## Homo sapiens ZNF227 Zinc finger protein 227

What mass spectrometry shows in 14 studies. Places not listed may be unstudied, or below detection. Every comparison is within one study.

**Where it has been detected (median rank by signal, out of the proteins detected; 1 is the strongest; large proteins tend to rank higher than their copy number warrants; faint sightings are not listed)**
HEK293 Flp-In cells  #3200 of 8400 (1 study)
D283 Med cells  #4000 of 9600 (1 study)
HEK293 cells  #5700 of 9800 (2 studies, 5700 to 5800)
Flp-In T-REx 293 cells  #5700 of 8300 (1 study)

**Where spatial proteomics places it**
cytosol (UniProt gives nucleus)  NCI-H2009 cells

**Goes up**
covalent PIN1 inhibitor CL41 vs DMSO, in cultured human cells: 1.8x (n=2)
covalent PIN1 inhibitor CL71 vs DMSO, in cultured human cells: 1.5x (n=2)

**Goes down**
gefitinib (48 h) vs untreated, both with control siRNA, in human A431 epidermoid carcinoma cells: 1.3x (n=3)
KRAS G13D vs wild-type KRAS expression, in human HEK293 Flp-In T-REx cells with tetracycline-induced KRAS-APEX2 fusion: 1.6x (n=3)
BI03058451 (1 µM, 24 h) vs DMSO, in human HEK293 cells: 1.7x (n=3)
cycloheximide (100 µg/ml, 24 h) vs DMSO, in human HEK293 cells: 1.8x (n=3)
CC-885 (1 µM, 24 h) vs DMSO, in human HEK293 cells: 1.8x (n=3)
COX6B1 knockout vs wild type, in human HEK293 cells: quantified only in Wild type (n=3)
DOT1L inhibitor plus EZH2 inhibitor vs DMSO, in human OCI-Ly18 diffuse large B cell lymphoma cells: 1.7x (n=4)
differentiation for 10 days vs undifferentiated, wild type, in human SH-SY5Y neuroblastoma cells: 1.6x (n=3)

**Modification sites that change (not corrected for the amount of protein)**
S91 and/or S92 phosphorylation (Q86WZ6): USP7 inhibitor (2 h) vs untreated, in human retinal pigment epithelial cells: 1.7x lower (n=3)
S91 and/or S92 phosphorylation (Q86WZ6): okadaic acid vs untreated, in human retinal pigment epithelial cells: 1.5x lower (n=3)